psbD – Photosystem II D2 protein in Phaeodactylum tricornutum

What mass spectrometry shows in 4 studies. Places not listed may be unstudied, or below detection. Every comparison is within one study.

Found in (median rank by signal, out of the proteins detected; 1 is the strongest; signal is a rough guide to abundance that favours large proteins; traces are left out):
* cultured cells  no. 230 of 3100 (4 studies, 33 to 410)
* cultured cells (Phaeodactylum tricornutum with Rhodophyticola sp.)  no. 360 of 4600 (1 study)
* cultured cells (Phaeodactylum tricornutum with Marinobacter sp.)  no. 410 of 4300 (1 study)